**LPD2 (Dihydrolipoyl dehydrogenase 2, chloroplastic), Arabidopsis thaliana**

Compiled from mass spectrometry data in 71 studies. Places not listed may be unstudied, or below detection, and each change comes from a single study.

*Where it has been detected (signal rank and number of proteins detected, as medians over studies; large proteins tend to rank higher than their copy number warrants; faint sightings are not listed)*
cell suspension culture: rank 43 of 4800 (1 study)
cultured cells: rank 170 of 3500 (3 studies, 27 to 230)
leaf epidermis (Arabidopsis thaliana with Fusarium graminearum): rank 220 of 3600 (1 study)
seedling (Arabidopsis thaliana with Actinacidiphila cocklensis): rank 220 of 2400 (1 study)
seedling (Arabidopsis thaliana with Actinacidiphila bryophytorum): rank 240 of 2400 (1 study)
rosette: rank 330 of 3100 (4 studies, 280 to 670)
seed: rank 230 of 1400 (3 studies, 120 to 380)
leaf epidermis: rank 400 of 3700 (1 study)
dry seed: rank 350 of 2800 (1 study)
root: rank 560 of 5700 (6 studies, 190 to 1400)
seedling: rank 520 of 3800 (18 studies, middle half 400 to 700)
whole plant: rank 610 of 4600 (5 studies, 550 to 3200)
mature pollen: rank 610 of 3700 (1 study)
shoot: rank 790 of 4400 (5 studies, 390 to 1200)
leaf: rank 570 of 2300 (16 studies, middle half 300 to 790)

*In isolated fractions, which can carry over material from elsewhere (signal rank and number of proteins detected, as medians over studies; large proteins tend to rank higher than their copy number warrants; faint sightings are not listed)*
cotyledon, soluble fraction: rank 76 of 1800 (1 study)
seed, monosomes: rank 170 of 6300 (1 study)
cell suspension culture, soluble fraction: rank 180 of 6000 (1 study)
hypocotyl, cytosol: rank 140 of 2900 (1 study)
leaf apoplast, apoplastic fluid: rank 170 of 1800 (1 study)
seed, polysomes: rank 310 of 5300 (1 study)
leaf apoplast, apoplastic fluid (Arabidopsis thaliana with Albugo laibachii): rank 230 of 2000 (1 study)
leaf, membranes: rank 270 of 2600 (1 study)
leaf, chloroplasts: rank 210 of 1400 (1 study)
leaf apoplast, apoplastic fluid (Arabidopsis thaliana with Albugo candida): rank 310 of 2000 (1 study)
pollen, mitochondria: rank 200 of 880 (1 study)
leaf, ammonium sulfate fraction: rank 260 of 1300 (1 study)
root, plasma membrane: rank 650 of 4800 (1 study)
leaf, cell wall: rank 500 of 2300 (1 study)

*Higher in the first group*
roots of Arabidopsis thaliana seedlings; G. diazotrophicus PAL5 volatiles (21 days) vs no volatiles: 4.6x (n=3)
seeds of Arabidopsis thaliana accession Cvi-0 vs seeds of Arabidopsis thaliana accession Col-0; Cvi-0 vs Col-0, imbibed seeds, monosomal fraction: 2.5x (n=3)
seeds of Arabidopsis thaliana accession Cvi-0 vs seeds of Arabidopsis thaliana accession Col-0; Cvi-0 vs Col-0, imbibed seeds, polysomal fraction: 2.8x (n=3)

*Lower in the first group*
rosette leaves of Arabidopsis thaliana Col-0 plants; combined high light and chilling stress (72 h) vs control conditions, in Col-0: 1.6x (n=3)
seeds of Arabidopsis thaliana Col-0; 48 h vs 26 h after imbibition: 2.4x (n=3)
seeds of Arabidopsis thaliana Col-0; 72 h vs 48 h after imbibition: 2x (n=3)
seeds of Arabidopsis thaliana accession Col-0; imbibed (48 h) vs freshly harvested seeds, polysomal fraction: 4.1x (n=3)
6-day-old Arabidopsis thaliana Col-0 seedlings; lincomycin vs untreated, in Col-0: 2.4x (n=3)

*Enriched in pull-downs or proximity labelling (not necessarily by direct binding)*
mitochondria from flower buds of Arabidopsis thaliana expressing the IMTACT construct; IMTACT affinity-purified vs crude mitochondrial fraction, flower buds: 1.8x (n=4)
streptavidin pull-downs of mitochondria from Arabidopsis thaliana root cell cultures; MTF BirA mitochondrial pull-down vs wild-type control pull-down: 2.6x (n=3)
mRACE affinity purifications from Arabidopsis thaliana root cultures; mRACE pull-down of MTF-labelled mitochondria vs wild-type negative control, root cultures: 2.3x (n=3)
mRACE affinity purifications from seedlings of Arabidopsis thaliana; mRACE pull-down of MTF-labelled mitochondria vs wild-type negative control, seedlings: 2.1x (n=4)
streptavidin pull-downs of biotinylated proteins from Arabidopsis thaliana seedlings; Turbo-FMT pull-down vs Turbo-YFP pull-down: quantified only in Turbo-FMT (n=3)